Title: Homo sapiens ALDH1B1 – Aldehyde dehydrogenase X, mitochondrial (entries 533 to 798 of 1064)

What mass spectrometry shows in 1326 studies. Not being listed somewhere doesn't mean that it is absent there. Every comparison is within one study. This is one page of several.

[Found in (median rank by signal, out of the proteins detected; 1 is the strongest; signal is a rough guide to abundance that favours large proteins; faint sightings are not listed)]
• skull bone marrow: #1600 of 4300 (1 study)
• Ewing sarcoma cells: #2100 of 7300 (1 study)
• white matter: #2100 of 6900 (1 study)
• lung microvascular endothelial cells: #1700 of 4600 (1 study)
• QH cells: #1500 of 3500 (1 study)
• Burkitt lymphoma tumor: #1700 of 4900 (1 study)
• AC16 cells (Homo sapiens with Severe acute respiratory syndrome coronavirus 2): #1700 of 4400 (1 study)
• RS4;11 cells: #1900 of 5800 (1 study)
• iPSC-derived macrophages: #2000 of 6100 (2 studies, 1600 to 2300)
• placenta barrier model: #2100 of 7000 (1 study)
• NIH:OVCAR-3 cells: #1800 of 4900 (1 study)
• IMR-32 cells: #1400 of 3200 (1 study)
• brain endothelial cells: #2300 of 8500 (1 study)
• HT-29 cells: #2100 of 7100 (6 studies, 700 to 3000)
• anterior lens capsule: #1900 of 5500 (1 study)
• thyroid gland: #1600 of 4100 (2 studies)
• Patu-T cells: #1300 of 2800 (1 study)
• liver endothelial cells: #2300 of 8400 (1 study)
• BJ-5ta cells: #2000 of 6400 (1 study)
• C1R cells: #1200 of 2200 (1 study)
• cerebral cortex: #1900 of 5500 (4 studies, 940 to 2300)
• bone marrow mesenchymal progenitor cells: #1500 of 3500 (1 study)
• cardiac endothelial cells: #2400 of 8400 (1 study)
• pancreatic ductal adenocarcinoma xenograft (Homo sapiens with Mus musculus): #1400 of 2800 (1 study)
• A1847 cells: #1700 of 4400 (1 study)
• low-grade serous ovarian cancer cells: #1500 of 3400 (1 study)
• gastric tumor tissue: #1000 of 1500 (1 study)
• aortic endothelial cells: #2000 of 6100 (2 studies, 1600 to 2500)
• AGS cells: #1900 of 5300 (3 studies, 1600 to 2000)
• pancreatic stroma: #1200 of 2000 (1 study)
• astrocytes: #1600 of 4000 (3 studies, 130 to 1900)
• frontal lobe: #1400 of 3000 (1 study)
• kidney organoids: #1600 of 3800 (2 studies, 1400 to 1800)
• AsPC-1 cells: #1900 of 5300 (2 studies, 1700 to 2100)
• CD4+ T cells: #2300 of 7700 (2 studies, 1800 to 2900)
• OCI-AML3 cells: #1700 of 4300 (3 studies, 1600 to 1700)
• LP-1 cells: #2400 of 8100 (1 study)
• cerebellum: #1600 of 3800 (3 studies, 870 to 1900)
• COR-L24 cells: #2400 of 8500 (1 study)
• AC16 cells: #2100 of 6500 (2 studies, 2000 to 2200)
• honeycomb cyst airway: #1600 of 3500 (1 study)
• aortic valve: #1600 of 3800 (1 study)
• urothelial tumoroids: #1600 of 3800 (1 study)
• endothelial cells: #1700 of 4300 (1 study)
• LPS141 cells: #2200 of 6600 (1 study)
• 22Rv1 cells: #1900 of 5100 (8 studies, middle half 1600 to 2500)
• lung: #1600 of 3400 (9 studies, middle half 1300 to 1700)
• thyroid: #1200 of 1900 (3 studies, 240 to 1200)
• SUM159PT cells: #2000 of 5600 (5 studies, 1600 to 3400)
• IMR-90 cells: #2300 of 7500 (1 study)
• H292 cells: #1100 of 1700 (1 study)
• epithelium overlying fibroblastic foci: #1400 of 2500 (1 study)
• MelJuSo cells: #1900 of 5000 (2 studies)
• T cells: #1800 of 4400 (3 studies, 550 to 3400)
• HMEC-1 cells: #1600 of 3300 (1 study)
• tumor pericytes: #2000 of 5600 (1 study)
• oral squamous cell carcinoma: #1800 of 4600 (1 study)
• kidney endothelial cells: #2500 of 8500 (1 study)
• H1299 cells: #2300 of 7300 (3 studies, 1700 to 3300)
• ACHN cells: #1600 of 3400 (1 study)
• frontal cortex: #1700 of 3900 (4 studies, 1200 to 3300)
• SCaBER cells: #2000 of 5400 (1 study)
• SK-MEL-147 cells: #2400 of 8000 (1 study)
• skin: #1700 of 3700 (7 studies, 790 to 3000)
• A375 cells: #2100 of 6000 (13 studies, middle half 1800 to 2200)
• MFM223 and MDA-MB-231 cells: #2300 of 6900 (1 study)
• chronic lymphocytic leukemia cells: #1500 of 3000 (1 study)
• HPDE cells: #1400 of 2500 (1 study)
• BeWo b30 cells: #1800 of 4000 (1 study)
• SH-SY5Y cells: #2400 of 7500 (11 studies, middle half 1900 to 2800)
• epithelial cells: #1500 of 2900 (1 study)
• osteoblasts: #2300 of 7100 (1 study)
• SCC-25 cells: #1600 of 3300 (1 study)
• fibroblasts: #2100 of 5700 (6 studies, 390 to 2900)
• H4 neuroglioma cells: #1600 of 3500 (1 study)
• high-grade glioma: #1600 of 3500 (2 studies, 830 to 2500)
• blood outgrowth endothelial cells: #2600 of 8300 (1 study)
• HFFF-TERT fibroblasts (Homo sapiens with Vaccinia virus): #2300 of 6900 (2 studies, 2200 to 2500)
• HFFF-TERT fibroblasts: #2300 of 6900 (2 studies, 2200 to 2500)
• ES-2 cells: #2000 of 4800 (1 study)
• Calu-3 cells (Homo sapiens with Severe acute respiratory syndrome coronavirus 2): #2400 of 7400 (4 studies, 1200 to 2900)
• articular chondrocytes: #2400 of 7200 (1 study)
• trigeminal ganglion: #1400 of 2300 (1 study)
• hCMEC/D3 cells: #2100 of 5500 (2 studies, 1900 to 2300)
• SW1990 cells: #2400 of 7000 (1 study)
• SU-DIPGXIII cells: #1500 of 2600 (1 study)
• OPM-2 cells: #2600 of 8100 (1 study)
• MOLM-13 cells: #2200 of 5800 (3 studies, 1700 to 2300)
• HCA2 fibroblasts: #1300 of 2000 (1 study)
• OVCAR-8 cells: #2200 of 6000 (3 studies, 1400 to 2800)
• LNCaP-abl cells: #1200 of 1900 (1 study)
• Capan-2 cells: #2000 of 4900 (1 study)
• HEL92.1.7 cells: #2200 of 5800 (1 study)
• SeAx cells: #1700 of 3500 (1 study)
• peripheral blood mononuclear cells: #2300 of 6100 (4 studies, 1900 to 3200)
• bone marrow leukemic blasts: #1400 of 2200 (1 study)
• DKFZ-BT66 cells: #2200 of 5700 (1 study)
• substantia nigra: #2100 of 5200 (1 study)
• internal thoracic artery endothelial cells: #1600 of 3000 (1 study)
• JeKo-1 cells: #2200 of 5500 (1 study)
• adrenal medulla: #1400 of 2400 (1 study)
• T47D cells: #1900 of 4300 (4 studies, 1100 to 2500)
• lung endothelial cells: #2700 of 8500 (1 study)
• monocyte-derived mature dendritic cells (Homo sapiens with Human alphaherpesvirus 1): #1800 of 3900 (1 study)
• U251 cells: #2400 of 6600 (2 studies, 2100 to 2700)
• A673 cells: #2300 of 5900 (2 studies, 1600 to 3000)
• HEK293A cells: #2000 of 4400 (1 study)
• neuroblastoma cells: #1900 of 3800 (1 study)
• breast cell lines: #1500 of 2300 (1 study)
• MM6 cells: #2300 of 5900 (1 study)
• NCI-H1650 cells: #1800 of 3300 (1 study)
• 2102Ep cells: #1700 of 3200 (1 study)
• PC-3 and PC-3M cells: #1600 of 2600 (1 study)
• Hs 766T cells: #1600 of 2700 (1 study)
• telencephalic organoids: #2400 of 5900 (1 study)
• skull: #2000 of 4200 (2 studies, 1600 to 2400)
• sputum: #1400 of 2000 (1 study)
• mature monocyte-derived dendritic cells (Homo sapiens with human herpesvirus 1): #1900 of 3800 (1 study)
• EOL-1 cells: #2400 of 5900 (1 study)
• trophectoderm stem cells: #1700 of 3000 (1 study)
• monocyte-derived mature dendritic cells (Homo sapiens with Human alphaherpesvirus 2): #1900 of 3900 (1 study)
• mature monocyte-derived dendritic cells (Homo sapiens with human herpesvirus 2): #1900 of 3800 (1 study)
• stem cell-derived islets: #2100 of 4700 (1 study)
• pluripotent stem cell-derived neurons: #2000 of 4100 (1 study)
• ECRF24 cells: #1800 of 3300 (1 study)
• EGI-1 cells: #2400 of 5800 (1 study)
• monocyte-derived mature dendritic cells: #2000 of 3900 (1 study)
• skin mast cells: #1700 of 2900 (1 study)
• mature monocyte-derived dendritic cells: #1900 of 3800 (1 study)
• cortical neurons: #1500 of 2200 (1 study)
• SEM cells: #2900 of 8100 (1 study)
• differentiated neural progenitor cells: #2500 of 5900 (1 study)
• hepatic progenitor cells: #1900 of 3400 (1 study)
• vertebra: #2400 of 5700 (1 study)
• MKN45 cells: #1600 of 2400 (1 study)
• ReN-derived astrocytes: #1600 of 2300 (1 study)
• NB4 cells: #2300 of 4900 (2 studies, 2100 to 2400)
• dentate gyrus: #2300 of 4900 (1 study)
• OCI cells: #1800 of 2900 (1 study)
• differentiated neurons: #1900 of 3200 (1 study)
• MOLT-16 cells: #1900 of 3400 (1 study)
• melanoma tumor: #1700 of 2700 (1 study)
• pelvis bone marrow: #2500 of 5500 (1 study)
• intracellular in epithelial cells (Pseudomonas aeruginosa with Homo sapiens): #2200 of 4200 (1 study)
• macrophages: #2100 of 3900 (1 study)
• RPMI-8226 cells: #2600 of 6200 (2 studies, 2300 to 2900)
• glioblastoma tumor: #1900 of 3100 (1 study)
• SK-MEL-239 cells: #2300 of 4700 (1 study)
• mesangial cells: #2800 of 6800 (1 study)
• Mono-Mac-6 cells: #2600 of 6000 (1 study)
• sonicate fluid: #1800 of 2700 (1 study)
• monocytes: #2000 of 3400 (2 studies, 1700 to 2200)
• HaCaT cells (Homo sapiens with Human alphaherpesvirus 1): #2600 of 5800 (1 study)
• CD4+ CAR-T cells: #2400 of 5100 (1 study)
• fibroblasts (Homo sapiens with human cytomegalovirus): #2800 of 6600 (1 study)
• dental pulp stem cells: #2200 of 4400 (1 study)
• craniopharyngioma: #2100 of 3600 (1 study)
• dorsolateral prefrontal cortex: #1800 of 2800 (1 study)
• THP-1 cells: #2500 of 5100 (15 studies, middle half 1600 to 2700)
• HFFF-TERT fibroblasts (Homo sapiens with human cytomegalovirus): #2600 of 5800 (1 study)
• fibroblasts (Homo sapiens with Murine respirovirus): #3000 of 7300 (1 study)
• head and neck squamous cell carcinoma tumor: #3300 of 9200 (1 study)
• THP-1 cells (Homo sapiens with Semliki Forest virus): #2400 of 4900 (1 study)
• HaCaT cells: #3100 of 7700 (2 studies, 2600 to 3500)
• right atrial appendage: #2200 of 3900 (1 study)
• gingival fibroblasts (Homo sapiens with Human alphaherpesvirus 1): #2500 of 5200 (1 study)
• naive T cells: #2600 of 5400 (1 study)
• Ramos cells: #2900 of 6600 (3 studies, 2000 to 3800)
• ventricular zone: #1800 of 2600 (1 study)
• cartilage chondrocytes: #2000 of 3100 (1 study)
• vertebra bone marrow: #2600 of 5400 (1 study)
• JHOC-5 cells: #3000 of 6900 (2 studies, 2000 to 4000)
• LN-229 cells: #1900 of 2900 (1 study)
• hippocampus: #2300 of 4100 (2 studies, 2200 to 2500)
• pelvis: #2700 of 5400 (1 study)
• CD3+ T cells: #2000 of 3100 (1 study)
• CD4+CCR6+ T cells: #2600 of 5000 (1 study)
• NBL-S cells: #2300 of 3900 (1 study)
• SCC13 cells: #2400 of 4400 (1 study)
• LOUCY cells: #2200 of 3600 (1 study)
• SiHa cells (Homo sapiens with Human papillomavirus type 16): #2300 of 3900 (1 study)
• temporal cortex: #2600 of 4800 (2 studies, 2500 to 2700)
• adipose tissue mast cells: #2000 of 3000 (1 study)
• HGEK-16 gingival keratinocytes (Homo sapiens with Aggregatibacter aphrophilus with Aggregatibacter actinomycetemcomitans): #2200 of 3300 (1 study)
• EA.hy926 cells: #3400 of 7900 (2 studies, 2300 to 4500)
• OCI-AML5 cells: #2900 of 5900 (1 study)
• TT cells: #3500 of 8100 (1 study)
• Jurkat cells: #3300 of 7100 (4 studies, 2400 to 3800)
• A375R cells: #2900 of 5600 (1 study)
• HPAF-II cells: #2700 of 4900 (1 study)
• brainstem: #2500 of 4000 (1 study)
• premotor cortex: #2400 of 3700 (1 study)
• HGEK-16 gingival keratinocytes (Homo sapiens with Aggregatibacter actinomycetemcomitans): #2200 of 3300 (1 study)
• brain organoids (Homo sapiens with Oropouche virus): #2800 of 5200 (1 study)
• Caki-2 cells: #2300 of 3300 (1 study)
• perirhinal cortex: #2800 of 4900 (1 study)
• NLF cells: #2400 of 3600 (1 study)
• trophectoderm-like cells: #3800 of 8600 (1 study)
• CD8+ CAR-T cells: #3300 of 6400 (1 study)
• UT-7 cells: #3300 of 5900 (1 study)
• blood neutrophils: #3000 of 4800 (2 studies, 2800 to 3200)
• memory T cells: #3300 of 5500 (1 study)
• entorhinal cortex: #3100 of 4800 (1 study)
• PNT1A cells: #3300 of 5300 (1 study)
• T-ALL cells: #3900 of 7500 (1 study)
• monocyte-derived macrophages: #3500 of 5800 (4 studies, 2400 to 3700)
• Merkel cell carcinoma xenograft tumor (Homo sapiens with Mus musculus): #4800 of 11000 (1 study)
• CA1 region of hippocampus: #3500 of 5300 (1 study)
• LM2 cells: #4400 of 7400 (1 study)
• NCI-H1568 cells: #4400 of 7200 (1 study)
• skin organoid epidermis: #4400 of 7100 (1 study)

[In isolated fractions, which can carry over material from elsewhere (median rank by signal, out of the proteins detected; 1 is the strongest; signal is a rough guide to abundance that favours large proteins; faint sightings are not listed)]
• liver, RIPA-soluble fraction: #28 of 2200 (1 study)
• K562 cells, mitochondria: #37 of 3100 (1 study)
• fibroblasts, mitochondria: #45 of 2300 (1 study)
• liver, mitochondria: #22 of 480 (1 study)
• U2OS cells, mitochondrial membranes: #83 of 3600 (1 study)
• K562 cells, mitochondria soluble fraction: #75 of 2200 (1 study)
• U2OS cells, mitochondria-enriched membranes: #110 of 3900 (1 study)
• U2OS cells, mitochondria: #96 of 2100 (1 study)
• liver, low-speed pellet: #130 of 3600 (1 study)
• HEK293T cells, mitochondria: #130 of 2800 (3 studies, 72 to 200)
• liver, RIPA-insoluble fraction: #96 of 1600 (1 study)
• HCT116 cells, mitochondria: #91 of 1000 (1 study)
• HAP1 cells, mitochondria: #220 of 2700 (1 study)
• nasal epithelial cells, mucus: #280 of 4000 (1 study)
• SH-SY5Y cells, mitochondria: #260 of 3000 (1 study)
• HEK293 cells, mitochondria: #270 of 2900 (7 studies, 27 to 1000)
• adipocytes, mitochondria: #240 of 2000 (1 study)
• PC-3 cells, membranes: #390 of 4600 (1 study)
• HD-MB03 cells, nucleus: #270 of 2200 (1 study)
• bronchial epithelial cells, mucus: #370 of 4000 (1 study)
• SHEP21N cells, membranes: #360 of 3200 (1 study)
• glioblastoma cells, mitochondria-associated membranes: #570 of 7500 (1 study)
• induced pluripotent stem cells, mitochondria-enriched membranes: #390 of 3300 (1 study)
• ARH-77 cells, cell surface: #340 of 2500 (1 study)
• aorta, whole extract: #240 of 1200 (1 study)
• aorta, anion exchange late peak: #250 of 1200 (1 study)
• iPSC-derived cortical neurons, insoluble fraction: #410 of 3200 (1 study)
• liver, S9 fraction: #210 of 850 (1 study)
• kidney tubulointerstitium, extracellular matrix-enriched fraction: #290 of 1500 (1 study)
• K562 cells, lysosomal insoluble fraction: #440 of 3600 (1 study)
• skeletal muscle, mitochondria-enriched fraction: #250 of 1100 (1 study)
• MDA-MB-231 cells, membranes: #500 of 4300 (1 study)
• LAPC-4 cells, extracellular vesicles: #590 of 5600 (1 study)
• MIA PaCa-2 cells, soluble fraction: #360 of 2000 (1 study)
• HCT116 cells, cytoplasm: #450 of 3000 (2 studies, 370 to 530)
• umbilical vein endothelial cells, mitochondria (Homo sapiens with Acinetobacter baumannii): #430 of 2600 (1 study)
• HEK293F cells, microsomes: #510 of 3500 (1 study)
• fibroblasts, mitochondria-enriched membranes: #500 of 3100 (1 study)
• umbilical vein endothelial cells, mitochondria: #490 of 2900 (1 study)
• aorta, anion exchange early peak: #320 of 1200 (1 study)
• appendix, lysosome-enriched fraction: #440 of 2100 (1 study)
• glomerulus, cellular fraction: #460 of 2300 (1 study)
• HepG2 cells, mitochondria: #390 of 1700 (1 study)
• K562 cells, mitochondria insoluble fraction: #510 of 2700 (1 study)
• HCT116 cells, nucleus: #650 of 4100 (2 studies, 440 to 860)
• HEK293 cells, nucleoplasm: #650 of 3700 (2 studies, 470 to 820)
• kidney organoids, cellular fraction: #680 of 4100 (1 study)
• T128 cells, cell surface: #570 of 2800 (1 study)
• K562 cells, lysosomes: #670 of 3700 (1 study)
• kidney tubulointerstitium, cellular fraction: #500 of 2000 (1 study)
• K562 cells, NP-40-soluble fraction: #880 of 5400 (1 study)
• HEK293 cells, soluble fraction: #790 of 4300 (1 study)
• myeloma plasma cells, cell surface: #550 of 2000 (1 study)
• RS4;11 cells, cell surface: #640 of 2600 (1 study)
• aorta, heparin cation exchange peak: #540 of 1900 (1 study)